## Sus scrofa IGHA, IgA heavy chian constant region [K7ZRK0]

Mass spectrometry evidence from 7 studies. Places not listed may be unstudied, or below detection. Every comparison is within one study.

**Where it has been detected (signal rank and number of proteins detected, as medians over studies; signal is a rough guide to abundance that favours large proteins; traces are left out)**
small intestine submucosa [#36 of 1300 (1 study)]
feces (microbial community with Sus scrofa domesticus) [#13 of 160 (1 study)]
vocal fold [#44 of 1600 (1 study)]
right atrium [#820 of 5200 (1 study)]
left ventricle [#1000 of 5000 (1 study)]
right ventricle [#1100 of 5000 (1 study)]
left atrium [#1300 of 5200 (1 study)]
heart [#840 of 1400 (1 study)]
artery [#1300 of 2100 (1 study)]

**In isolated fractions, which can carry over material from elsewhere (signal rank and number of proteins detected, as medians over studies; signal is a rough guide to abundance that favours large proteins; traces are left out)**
blood serum, depleted of abundant proteins [#45 of 390 (1 study)]
seminal plasma, extracellular vesicles [#130 of 1800 (1 study)]